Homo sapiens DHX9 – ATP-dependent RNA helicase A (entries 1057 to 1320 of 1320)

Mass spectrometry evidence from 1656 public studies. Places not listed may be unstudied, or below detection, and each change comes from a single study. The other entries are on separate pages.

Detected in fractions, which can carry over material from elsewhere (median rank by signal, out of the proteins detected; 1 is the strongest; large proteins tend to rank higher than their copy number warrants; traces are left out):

- Jurkat cells, SMA-resistant membranes	rank 240 of 1500 (1 study)
- hippocampus, RIPA buffer extract	rank 420 of 4200 (1 study)
- HL-60 cells, SMA-resistant membranes	rank 240 of 1400 (1 study)
- AMO-1 cells, cell surface	rank 330 of 2600 (3 studies, 270 to 440)
- blood plasma, extracellular vesicles	rank 200 of 930 (1 study)
- MDA-MB-231 cells, mitochondria	rank 300 of 2100 (1 study)
- HT-1197 cells, amyloid fraction	rank 260 of 1500 (1 study)
- foreskin fibroblasts, nucleus	rank 440 of 4500 (1 study)
- HEK293 cells, culture medium	rank 330 of 2500 (1 study)
- Expi293F cells, extracellular vesicles	rank 360 of 2900 (1 study)
- HCT116 cells, culture medium	rank 330 of 2400 (2 studies, 270 to 380)
- HT-29 cells, culture medium	rank 310 of 2200 (1 study)
- SUIT-2 cells, culture medium	rank 290 of 1900 (1 study)
- engineered vascular tissue, soluble extract	rank 610 of 8100 (1 study)
- BxPC-3 cells, extracellular vesicles (Homo sapiens with Rattus norvegicus)	rank 210 of 960 (1 study)
- hippocampus, lysis buffer extract	rank 440 of 4300 (1 study)
- A549 cells, culture medium	rank 360 of 2900 (2 studies, 330 to 390)
- OMM2.5 cells, extracellular vesicles	rank 270 of 1600 (1 study)
- IMR-90 cells, lysosomes	rank 250 of 1300 (1 study)
- HEK293 cells, mitochondria	rank 450 of 4200 (5 studies, 250 to 1000)
- RPE-1 cells, cell-derived extracellular matrix	rank 240 of 1200 (1 study)
- MOLM-14 cells, extracellular vesicles	rank 370 of 2800 (1 study)
- foreskin fibroblasts, cytoplasm	rank 530 of 5900 (1 study)
- brain, sarkosyl-insoluble fraction	rank 350 of 2500 (1 study)
- fibroblasts, organelles (Homo sapiens with Murine respirovirus)	rank 570 of 6700 (1 study)
- H522 cells, culture medium	rank 250 of 1300 (1 study)
- AGS cells, extracellular vesicles (Homo sapiens with Helicobacter pylori)	rank 280 of 1600 (1 study)
- retina, RIPA buffer extract	rank 470 of 4600 (1 study)
- MCF-12F cells, mitochondria	rank 320 of 2100 (1 study)
- JEG-3 cells, extracellular vesicles (Homo sapiens with Zika virus)	rank 290 of 1600 (1 study)
- T128 cells, cell surface	rank 380 of 2800 (1 study)
- LoVo cells, culture medium	rank 330 of 2100 (1 study)
- HEK293T cells, culture medium	rank 290 of 1600 (1 study)
- HD-MB03 cells, nucleus	rank 340 of 2200 (1 study)
- MM.1S cells, cell surface	rank 400 of 2900 (1 study)
- COLO 205 cells, culture medium	rank 350 of 2200 (1 study)
- trophectoderm stem cells, cell surface	rank 240 of 1000 (1 study)
- KU812 cells, RNA-binding proteome	rank 280 of 1400 (1 study)
- retinal pigment epithelium, mitochondria-enriched fraction	rank 480 of 4100 (1 study)
- U937 cells, culture medium	rank 350 of 2100 (1 study)
- vascular smooth muscle cells, extracellular vesicles	rank 470 of 3900 (1 study)
- PLB-985 cells, extracellular vesicles	rank 300 of 1500 (1 study)
- H2228 cells, culture medium	rank 280 of 1300 (1 study)
- BV-173 cells, cell surface	rank 390 of 2500 (1 study)
- SH-SY5Y cells, plasma membrane	rank 540 of 4600 (1 study)
- A549 cells, early endosomes (Homo sapiens with Influenza A virus)	rank 700 of 7400 (1 study)
- MDA-MB-231 cells, extracellular vesicles	rank 350 of 1800 (4 studies, 240 to 500)
- MDS-L cells, nucleus	rank 400 of 2400 (1 study)
- PLB-985 cells, extracellular vesicles (Homo sapiens with Aspergillus fumigatus)	rank 320 of 1500 (1 study)
- NB-EBC1 cells, plasma membrane	rank 580 of 5000 (1 study)
- SUP-B15 cells, cell surface	rank 400 of 2300 (1 study)
- 16HBE14o- cells, microvesicles (Homo sapiens with Mycobacteroides abscessus)	rank 560 of 4500 (1 study)
- HEK293F cells, cytosol	rank 450 of 2900 (1 study)
- SEM cells, cell surface	rank 410 of 2400 (1 study)
- HepG2 cells, mitochondria	rank 350 of 1700 (1 study)
- LS1034 cells, culture medium	rank 640 of 5700 (1 study)
- angular gyrus, sarkosyl-insoluble fraction	rank 740 of 7500 (1 study)
- nasal epithelial cells, mucus	rank 540 of 4000 (1 study)
- kidney tubulointerstitium, cellular fraction	rank 390 of 2000 (1 study)
- dermal fibroblasts, extracellular matrix	rank 320 of 1400 (1 study)
- MIA PaCa-2 cells, culture medium	rank 440 of 2600 (2 studies, 420 to 460)
- H1975 cells, culture medium	rank 300 of 1200 (1 study)
- bronchial epithelial cells, mucus	rank 560 of 4000 (1 study)
- adipocytes, mitochondria	rank 400 of 2000 (1 study)
- lung adenocarcinoma cell lines, membranes	rank 420 of 2200 (1 study)
- glomerulus, extracellular matrix-enriched fraction	rank 290 of 1100 (1 study)
- SiHa cells, cytoplasm	rank 420 of 2200 (1 study)
- HF-TERT fibroblasts, cell surface (Homo sapiens with human cytomegalovirus)	rank 370 of 1700 (1 study)
- AGS cells, extracellular vesicles	rank 340 of 1400 (1 study)
- SK-OV-3 cells, extracellular vesicles	rank 320 of 1200 (1 study)
- glioblastoma cells, culture medium	rank 450 of 2300 (2 studies, 350 to 540)
- breast fibroblasts, extracellular vesicles	rank 410 of 1900 (1 study)
- PANC-1 cells, extracellular vesicles	rank 480 of 2500 (1 study)
- iPSC-derived motor neurons, synaptosomes	rank 560 of 3300 (1 study)
- AC16 cells, extracellular vesicles	rank 440 of 2000 (1 study)
- TOM-1 cells, cell surface	rank 480 of 2300 (1 study)
- Caco-2 cells, culture medium	rank 460 of 2200 (1 study)
- HEK293F cells, microsomes	rank 590 of 3500 (1 study)
- umbilical vein endothelial cells, mitochondria	rank 540 of 2900 (1 study)
- NLF cells, plasma membrane	rank 670 of 4300 (1 study)
- PANC-1 cells, culture medium	rank 550 of 2800 (1 study)
- HS-5 cells, culture medium	rank 450 of 1900 (1 study)
- HAP1 cells, mitochondria	rank 540 of 2700 (1 study)
- amniotic fluid, extracellular vesicles	rank 670 of 4100 (2 studies, 560 to 770)
- HUVEC, culture medium	rank 590 of 3100 (1 study)
- apoptotic bodies, extracellular vesicles	rank 510 of 2200 (1 study)
- MRC-5 cells, membranes	rank 570 of 2800 (1 study)
- Kelly cells, plasma membrane	rank 640 of 3400 (1 study)
- glomerulus, cellular fraction	rank 530 of 2300 (1 study)
- RKO cells, culture medium	rank 520 of 2200 (1 study)
- skin, cellular extract	rank 440 of 1500 (1 study)
- THP-1 cells, culture medium	rank 510 of 2000 (1 study)
- 3D bone model, culture medium	rank 580 of 2300 (1 study)
- platelets, secretome	rank 530 of 1900 (1 study)
- SW480 cells, culture medium	rank 750 of 3700 (2 studies, 320 to 1200)
- myoblasts, membranes	rank 680 of 3000 (1 study)
- virions (Human betaherpesvirus 5 with Homo sapiens)	rank 600 of 2300 (2 studies, 420 to 780)
- A549 cells, late endosomes (Homo sapiens with Influenza A virus)	rank 1100 of 7200 (1 study)
- iPSC-derived astrocytes, extracellular vesicles (Homo sapiens with JC polyomavirus)	rank 800 of 3600 (1 study)
- cerebral cortex, synaptoneurosomes	rank 980 of 5400 (1 study)
- dental pulp stem cells, culture medium	rank 640 of 2300 (1 study)
- DOK cells, migrasomes	rank 640 of 2300 (1 study)
- lung, soluble fraction	rank 680 of 2300 (1 study)
- SK-N-BE(2)-C cells, plasma membrane	rank 1000 of 4900 (1 study)
- umbilical vein endothelial cells, mitochondria (Homo sapiens with Acinetobacter baumannii)	rank 740 of 2600 (1 study)
- IMR-5 cells, plasma membrane	rank 990 of 4500 (1 study)
- SH-SY5Y cells, mitochondria	rank 800 of 3000 (1 study)
- HEK293T cells, mitochondria	rank 770 of 2700 (1 study)
- liver, microsomes	rank 940 of 3800 (1 study)
- U2OS cells, mitochondria-enriched membranes	rank 1000 of 3900 (1 study)
- MDA-MB-231 cells, cytosol	rank 1100 of 4200 (1 study)
- neuroblastoma xenograft, plasma membrane	rank 1100 of 4400 (1 study)
- colorectal cancer organoids, culture medium	rank 1000 of 3700 (1 study)
- U2OS cells, mitochondrial membranes	rank 1100 of 3600 (1 study)
- NBL-S cells, plasma membrane	rank 1300 of 4800 (1 study)

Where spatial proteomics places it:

- nucleus	U2OS cells, NCI-H1975 cells, NCI-H727 cells, MRC-5 cells, fibroblasts, liver, HEK293 cells, SGBS adipocytes, SGBS preadipocytes, THP-1 cells, iNeurons, HCT116 cells, CFBE41o- cells

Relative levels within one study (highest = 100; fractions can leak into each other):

- RS4;11 cells cell surface 100, BEL-1 cells cell surface 52, REH cells cell surface 49, EBV B lymphoblastoid cells cell surface 48, down to BV-173 cells cell surface 20
- 2102Ep cells 100, embryonic stem cells 93, foreskin fibroblasts 49
- PNT2 cells membranes 100, SK-BR-3 cells membranes 95, Caco-2 cells membranes 27
- induced pluripotent stem cells 100, iPSC-derived endothelial cells 28, HUVEC 25
- fractions of trophectoderm stem cells: whole 100, nanovesicles 80, extracellular vesicles 1
- stromal vascular fraction 100, white adipose tissue 51, adipocytes 37
- Hep3B cells 100, PH5CH hepatocytes 83, HuH-1 cells 81, HepG2 cells 74, down to SNU-387 cells 49
- Hep3B cells 100, PH5CH-LTm cells 90, PH5CM-LTb1 cells 86, PH5CH cells 83, down to SNU-387 cells 48
- fractions of neural stem cells: nucleus 100, cytosol 34, whole 32
- fractions of HEK293T cells: microsomes 100, whole 76, REEP5-positive ER membrane vesicles 38
- fractions of HEK293T cells: microsomes 100, whole 61, SEC61b-positive ER membrane vesicles 52
- fractions of MDA-MB-231 cells: small extracellular vesicles 100, large extracellular vesicles 24, blebbisomes 24, motile vesicles 13

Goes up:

- actinomycin D + nutlin-3a vs untreated [human A549 lung carcinoma cells (lysate)]: 4.1-fold (n=3)
- triple-negative breast tumor vs matched adjacent non-tumor tissue [surgically resected breast tissue from patients with triple-negative breast cancer]: 1.7-fold (n=9)
- colon tumour vs non-tumour mucosa [extracellular vesicles isolated from the interstitium of human colon tissue]: 2-fold (n=10)
- colorectal adenocarcinoma vs matched benign colonic mucosa [colorectal adenocarcinoma tissue of colorectal cancer patients vs colonic mucosa of colorectal cancer patients]: 1.6-fold (n=15)
- eosinophilic esophagitis vs healthy control [esophageal epithelial biopsies from adults]: 1.6-fold (n=10)
- invasive carcinoma vs FOXJ1-negative epithelium [laser-microdissected epithelial cells from human fallopian tube lesions and high-grade serous carcinoma]: 1.5-fold (n=6)
- GTPBP8 knockout vs wild type [mitochondria isolated from human HEK293 cells]: 1.9-fold (n=3)
- poliovirus (3 h) vs mock [polysomes isolated from human Huh7 cells]: 2.4-fold (n=3)
- poliovirus (4 h) vs mock [polysomes isolated from human Huh7 cells]: 2.9-fold (n=3)
- iPSC 201B7 vs parental dermal fibroblasts [human induced pluripotent stem cells 201B7 vs human dermal fibroblasts HDF1388 in culture]: 2-fold (n=3)
- aneurysm tissue without thrombus vs control aorta [infrarenal abdominal aorta tissue from human adults]: 3.8-fold (n=5)
- JC polyomavirus infection (day 14) vs mock infection [small extracellular vesicles from the supernatant of human iPSC-derived astrocytes]: 4.7-fold (n=4)
- JC polyomavirus infection (day 21) vs mock infection [small extracellular vesicles from the supernatant of human iPSC-derived astrocytes]: 4.4-fold (n=4)
- JC polyomavirus infection (day 28) vs mock infection [small extracellular vesicles from the supernatant of human iPSC-derived astrocytes]: 15-fold (n=4)
- TNFα and IL-1β stimulation (14 days) vs unstimulated [small extracellular vesicles from the supernatant of human iPSC-derived astrocytes]: 5.2-fold (n=5)
- day 7 of differentiation vs day 0 iPSCs [human Ff-I01 iPSCs differentiated into hepatocyte-like cells in 2D culture]: 1.4-fold (n=3)
- hepatocellular carcinoma tumor vs adjacent non-tumor tissue [liver tissue from patients with hepatocellular carcinoma]: 1.5-fold (n=124)
- lung adenocarcinoma vs matched adjacent normal lung [surgically resected lung tissue from lung adenocarcinoma patients]: 1.9-fold (n=22)
- large cell neuroendocrine carcinoma vs adenocarcinoma [early-stage non-small cell lung cancer tumours]: 1.3-fold (n=10)
- acinar cell carcinoma vs normal [formalin-fixed paraffin-embedded pancreas tissue from people]: 1.5-fold (n=9)
- pancreatoblastoma vs normal [formalin-fixed paraffin-embedded pancreas tissue from people]: 1.9-fold (n=9)
- 2 days after wounding vs 1 day after wounding [full-thickness skin biopsies from leg wounds of healthy older adults]: 1.4-fold (n=14)
- 7 days after wounding vs 1 day after wounding [full-thickness skin biopsies from leg wounds of healthy older adults]: 1.4-fold (n=14)
- synovial sarcoma vs undifferentiated pleomorphic sarcoma [formalin-fixed paraffin-embedded soft tissue sarcoma tumours from patients]: 1.6-fold (n=8)
- oxaliplatin vs untreated, both with scramble siRNA [human SW620 colorectal cancer cells]: 1.5-fold (n=3)
- oxaliplatin vs untreated, both with OGT knockdown [human SW620 colorectal cancer cells]: 1.5-fold (n=3)
- Pladienolide B (1.5 nM, 48 h) vs untreated [human SW620 colorectal adenocarcinoma cells]: 1.4-fold (n=3)
- semantic dementia vs non-demented controls [laser-microdissected grey matter of temporal cortex from human post-mortem brain]: 1.5-fold (n=22)
- Semliki Forest virus infection vs mock [human THP-1 cells]: 1.6-fold (n=4)
- TNF plus Smac mimetic plus IDN-6556 (3 h) vs untreated [culture supernatant of human U937 cells]: 2.1-fold (n=4)
- TNF plus Smac mimetic plus IDN-6556 (7 h) vs untreated [culture supernatant of human U937 cells]: 2.7-fold (n=4)

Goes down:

- term vs second trimester gestation [extracellular vesicles isolated from human amniotic fluid]: 1.9-fold (n=6)
- EBV infection (28 days) vs uninfected [primary B cells isolated from human peripheral blood and cultured]: 1.3-fold (n=3)
- COVID-19 patients vs healthy controls [high-abundance-protein-depleted serum from adult humans]: 1.8-fold (n=7)
- TWS119 (7 µmol/L) vs DMSO [chronically stimulated human primary CD8+ T cells expanded in culture]: 1.8-fold (n=3)
- day 70 vs day 0 of differentiation [human cerebral organoids derived from stem cells]: 1.3-fold (n=4)
- day 120 vs day 0 of differentiation [human cerebral organoids derived from stem cells]: 1.4-fold (n=4)
- 120 days of differentiation vs undifferentiated stem cells [human neocortex-derived neuroepithelial stem cell cultures]: 1.5-fold (n=2)
- 3D bioreactor vs 2D plate culture, exomeres [conditioned medium of human DiFi colorectal cancer cells]: 3.2-fold (n=3)
- 3D bioreactor vs 2D plate culture, supermeres [conditioned medium of human DiFi colorectal cancer cells]: 45-fold (n=3)
- 14 days on 2D polystyrene vs day 0 [CD34-positive hematopoietic stem cells from mobilized peripheral blood of healthy donors, expanded in vitro]: 1.5-fold (n=4)
- day 11 vs day 7 of culture [human hematopoietic stem cells cultured ex vivo]: 1.6-fold (n=4)
- day 12 of hepatogenic differentiation vs day 0 undifferentiated [human induced pluripotent stem cells undergoing hepatogenic differentiation]: 2.5-fold (n=4)
- day 12 of HC3X differentiation vs day 0 undifferentiated [human induced pluripotent stem cells undergoing hepatogenic differentiation]: 3.1-fold (n=4)
- day 20 of HC3X differentiation vs day 0 undifferentiated [human induced pluripotent stem cells undergoing hepatogenic differentiation]: 3.4-fold (n=4)
- ionizing radiation-induced senescence vs proliferating cells [human hTERT RPE-1 retinal pigment epithelial cells]: 2.3-fold (n=4)
- day 7 vs day 0 of differentiation [human imBMEP-A immortalized bone marrow erythroid progenitor cells]: 2-fold (n=8)
- differentiation time point 10 vs time point 1 [human iPSC-derived NGN2-induced glutamatergic neurons]: 1.8-fold (n=2)
- day 2 vs day 0 of neuronal differentiation [H9 human embryonic stem cells differentiating into induced neurons by NGN2 induction]: 1.3-fold (n=2)
- day 4 vs day 0 of neuronal differentiation [H9 human embryonic stem cells differentiating into induced neurons by NGN2 induction]: 1.4-fold (n=2)
- day 40 neurons vs undifferentiated iPSCs [human iPSC-derived NGN2-induced glial-free excitatory neurons (igNeurons) differentiated from iPSCs]: 3-fold (n=3)
- day 60 vs day 5 of maturation, wild type [human iPSC-derived cardiomyocytes]: 1.6-fold (n=3)
- day 60 vs day 5 of maturation, cTnC D65A mutant [human iPSC-derived cardiomyocytes]: 3.1-fold (n=3)
- iPSC-derived endothelial cells (day 21) vs undifferentiated iPSCs [human iPSC-derived endothelial cells vs human induced pluripotent stem cells]: 3-fold (n=3)
- day 17 of differentiation vs day 0 [human induced pluripotent stem cells differentiated into keratinocytes in culture]: 1.6-fold (n=5)
- day 17 of differentiation vs day 0 iPSCs [human Ff-I01 iPSCs differentiated into hepatocyte-like cells in 2D culture]: 1.4-fold (n=2)
- day 21 of differentiation vs day 0 iPSCs [human Ff-I01 iPSCs differentiated into hepatocyte-like cells in 2D culture]: 2.2-fold (n=3)
- MYLIP knockdown vs non-targeting control [lysosomes isolated by Lyso-IP from human K562 CRISPRi cells (total lysosomal extract)]: 1.4-fold (n=3)
- ATP6V1E1 knockdown vs non-targeting control [lysosomes isolated by Lyso-IP from human K562 CRISPRi cells (total lysosomal extract)]: 2.1-fold (n=3)
- hepatocellular carcinoma vs intrahepatic cholangiocarcinoma on normal liver [fresh-frozen tumour tissue from patients with liver or bile duct cancers]: 1.9-fold (n=6)
- CL1-5 cell line vs CL1-0 cell line [membrane proteins from human lung adenocarcinoma cell lines]: 1.5-fold (n=3)
- M1 macrophages vs monocytes [monocyte-derived myeloid cells from healthy human blood donors vs monocytes from healthy human blood donors]: 1.6-fold (n=3)
- M2 macrophages vs monocytes [monocyte-derived myeloid cells from healthy human blood donors vs monocytes from healthy human blood donors]: 1.8-fold (n=3)
- palbociclib (7 days) vs DMSO, in serum-containing medium [human MDA-MB-231 breast cancer cells]: 1.7-fold (n=2)
- palbociclib (7 days) vs DMSO, serum-free medium for the last 24 h [human MDA-MB-231 breast cancer cells]: 1.6-fold (n=3)
- formalin-fixed paraffin-embedded vs fresh frozen preservation [WHO grade I meningioma tumour tissue from patients]: 2.8-fold (n=8)
- day 59 duct-like organoids vs day 13 pancreatic progenitors [pancreatic cells differentiated in vitro from human embryonic stem cell line HUES8]: 1.3-fold (n=3)
- PC3 prostate cancer cells vs benign RWPE-1 cells, both in MEM [human PC3 prostate cancer cells vs human RWPE-1 benign prostate epithelial cells]: 1.7-fold (n=3)
- day 8 vs day 0 of neuronal induction, 2D culture [human ReNcell neural stem cells differentiated into neurons]: 1.5-fold (n=2)
- day 18 vs day 0 of neuronal induction, 2D culture [human ReNcell neural stem cells differentiated into neurons]: 1.7-fold (n=2)
- 6 h recovery vs no recovery after 1.75 mM formaldehyde, wild type [DNA-cross-linked proteins purified (PxP) from human RPE1 cells]: 8.3-fold (n=3)
- 6 h recovery vs no recovery after 1.75 mM formaldehyde, CSB knockout [DNA-cross-linked proteins purified (PxP) from human RPE1 cells]: 8.4-fold (n=3)
- differentiation for 10 days vs undifferentiated, wild type [human SH-SY5Y neuroblastoma cells]: 1.5-fold (n=3)
- osteoblastic vs osteolytic prostate cancer bone metastasis [decalcified lumbar vertebral cancellous bone from human cadavers]: 1.4-fold (n=14)
- aging vs control [human WI-38 fibroblast cells]: 2.1-fold

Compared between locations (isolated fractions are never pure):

- embryonal carcinoma cells vs foreskin fibroblasts [Homo sapiens]: 2.1-fold higher (n=3)
- late vs early endosomes, infected without amphotericin B [Homo sapiens A549 cells]: 1.5-fold lower (n=3)
- primary adipocytes vs stromal vascular fraction [Homo sapiens]: 2.7-fold lower (n=7)
- immune-enriched vs tumor-enriched cellular neighborhood [archival FFPE triple-negative breast cancer tissue, laser-microdissected cellular neighborhoods]: 1.6-fold lower (n=4)
- cancer-associated fibroblasts vs cancer cell lines [Homo sapiens]: 1.5-fold lower (n=3)
- nucleus vs cytosol, resting cells [Homo sapiens CD4+ T cells]: 6.4-fold higher (n=3)
- isolated cerebral vessels vs bulk cortical tissue [cortical brain tissue of healthy adult humans]: 7.2-fold higher (n=4)
- nucleus vs cytoplasm in mock-infected cells [Homo sapiens cultured cells]: 46-fold higher (n=4)
- cultured fibroblasts vs cultured keratinocytes [Homo sapiens]: 2.4-fold lower (n=5)
- exomeres vs extracellular vesicle pellet, 3D culture [conditioned medium of human DiFi colorectal cancer cells]: 2.5-fold lower (n=3)
- supermeres vs extracellular vesicle pellet, 3D culture [conditioned medium of human DiFi colorectal cancer cells]: 56-fold lower (n=3)
- embryonic stem cells vs foreskin fibroblasts [Homo sapiens]: 1.9-fold higher (n=3)
- fibroblasts vs iPSCs [Homo sapiens]: 1.4-fold lower (n=3)
- foreskin fibroblasts vs H9 embryonic stem cells [Homo sapiens]: 1.4-fold lower (n=3)
- foreskin fibroblasts vs HS980 embryonic stem cells [Homo sapiens]: 1.6-fold lower (n=3)
- nuclear vs cytoplasmic fraction, mock-infected [Homo sapiens foreskin fibroblasts]: 1.7-fold higher (n=3)
- tumor cell regions vs cancer-associated fibroblast regions [Homo sapiens]: 1.7-fold higher (n=3)
- plasma membrane vs crude membrane in hCMEC/D3 cells [Homo sapiens hCMEC/D3 cells]: 1.5-fold lower (n=3)
- nuclear fraction vs cytoplasmic fraction [Homo sapiens HEK293F cells]: 6.7-fold higher (n=4)
- microsomes vs cell lysate [human HEK293T cells expressing cleavable epitope-tagged SEC61b]: 1.6-fold higher (n=3)
- HT-29 cells vs iPSCs [Homo sapiens]: 1.3-fold lower (n=3)
- HUVECs vs iPSCs [Homo sapiens]: 3.4-fold lower (n=3)
- neurites vs somata, wild-type ZNF804A [Homo sapiens iPSC-derived cortical neurons]: 2.5-fold lower (n=5)
- CD44-negative GLAST-negative oligodendrocyte-like cells vs CD44-positive GLAST-positive astrocyte-like cells [sorted cells of the IDH1-mutant astrocytoma-derived line LGG275 after growth factor withdrawal]: 1.6-fold higher (n=3)
- blood vessels vs alveoli [laser-microdissected formalin-fixed paraffin-embedded lung sections from people with idiopathic pulmonary fibrosis]: 2-fold lower (n=3)
- MoVes vs small EVs [extracellular vesicles from human MDA-MB-231 breast cancer cells]: 7.3-fold lower (n=3)
- nucleus vs whole cell input [human neural stem cells]: 2.9-fold higher (n=4)
- nucleus vs cytosol [human neural stem cells]: 2.9-fold higher (n=4)
- stroma vs tumor epithelium [Homo sapiens]: 2.6-fold lower (n=15)
- RS4;11 B-ALL cells vs EBV B lymphoblastoid cells [Homo sapiens cell surface]: 1.9-fold higher (n=3)
- SCC-25 cells vs HSC-6 cells [Homo sapiens]: 1.8-fold lower (n=3)
- tumor cell compartment vs stroma compartment, primary tumor [Homo sapiens]: 2.9-fold higher (n=12)
- spinal cord vs cerebral cortex [formalin-fixed paraffin-embedded mid-gestation human fetal brain tissue (14-16 gestational weeks)]: 2.5-fold lower (n=6)
- small extracellular vesicles vs cell lysate [human SW480 colorectal cancer cells]: 200-fold lower (n=3)
- large extracellular vesicles vs cell lysate [human SW480 colorectal cancer cells]: 270-fold lower (n=3)
- small membrane-bound remnants vs cell lysate [human SW480 colorectal cancer cells]: 9.7-fold lower (n=3)
- small extracellular vesicles vs cell lysate [human SW620 colorectal cancer cells]: 280-fold lower (n=3)
- large extracellular vesicles vs cell lysate [human SW620 colorectal cancer cells]: 340-fold lower (n=3)
- small membrane-bound remnants vs cell lysate [human SW620 colorectal cancer cells]: 7.7-fold lower (n=3)
- extracellular vesicles vs whole cell lysate [Homo sapiens trophectoderm stem cells]: 76-fold lower (n=6)
- whole adipose tissue vs stromal vascular fraction [Homo sapiens]: 1.9-fold lower (n=7)

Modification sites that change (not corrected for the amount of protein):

- K191 ubiquitination (GlyGly on lysine) (Q08211): CSK inhibitor (5 min) vs DMSO [human TMD8 B-cell lymphoma cells]: 1.8-fold higher (n=2)
- K596 acetylation (Q08211): HDAC3 knockout with catalytically inactive HDAC3 vs wild type [human HAP1 cells]: 1.4-fold higher (n=3)
- K755 acetylation (Q08211): HDAC3 knockout with catalytically inactive HDAC3 vs wild type [human HAP1 cells]: 1.4-fold higher (n=3)
- S1032 phosphorylation (Q08211): additional 10% serum (10 min) vs untreated [human SU-DHL-4 cells]: 56-fold higher (n=4)
- S1142 phosphorylation (Q08211): 10% serum (10 min) vs untreated [human MIA PaCa-2 cells]: 7.9-fold higher (n=4)
- S125 phosphorylation (Q08211): 30 min anti-IgM stimulation vs unstimulated, both with DMSO solvent [human BL-2 Burkitt lymphoma cells]: 1.4-fold lower (n=2)
- S321 phosphorylation (Q08211): SARS-CoV-2 infection (24 h) vs mock [human A549-ACE2 cells]: 2.6-fold higher (n=3)
- S321 phosphorylation (Q08211): cisplatin for 24 h vs untreated, V5-CT45 cells [human OVCAR5 ovarian cancer cells]: 2.4-fold higher (n=4)
- S321 phosphorylation (Q08211): ionizing irradiation vs untreated, urea lysis [human U2OS osteosarcoma cells]: 7.4-fold higher (n=3)
- S321 phosphorylation (Q08211): ionizing irradiation vs untreated, RNA-Bee lysis [human U2OS osteosarcoma cells]: 6.4-fold higher (n=3)
- S449 phosphorylation (Q08211): glucagon vs vehicle [human hepatocellular carcinoma cells, phosphopeptide-enriched]: 16-fold higher (n=4)
- S449 phosphorylation (Q08211): USP7 inhibitor (4 h) vs untreated [human retinal pigment epithelial cells]: 1.3-fold higher (n=2)
- S77 phosphorylation (Q08211): 2 µM rosiglitazone vs solvent control [differentiated human SGBS adipocytes at day 12]: 5.9-fold higher (n=4)
- S87 phosphorylation (Q08211): cisplatin for 24 h vs untreated, V5 control cells [human OVCAR5 ovarian cancer cells]: 2.5-fold lower (n=4)
- S87 phosphorylation (Q08211): cisplatin for 24 h vs untreated, V5-CT45 cells [human OVCAR5 ovarian cancer cells]: 2.4-fold lower (n=4)
- S87 phosphorylation (Q08211): 2 µM rosiglitazone vs solvent control [differentiated human SGBS adipocytes at day 12]: 3.7-fold higher (n=4)
- S87 phosphorylation (Q08211): differentiated adipocytes (solvent) vs preadipocytes [differentiated human SGBS adipocytes at day 12 vs human SGBS preadipocytes]: 1.6-fold lower (n=4)
- S87 phosphorylation (Q08211): LB-100 (4 µM, 12 h) vs untreated [human SW-480 colorectal adenocarcinoma cells]: 2-fold lower (n=4)
- T138 phosphorylation (Q08211): vvDD-IL2 vaccinia virus infection vs mock [human PANC-1 pancreatic carcinoma cells]: 2.4-fold higher (n=4)
- Y148 tyrosine phosphorylation (Q08211): CSK inhibitor (120 min) vs DMSO [human DOHH2 B-cell lymphoma cells]: 1.8-fold lower (n=3)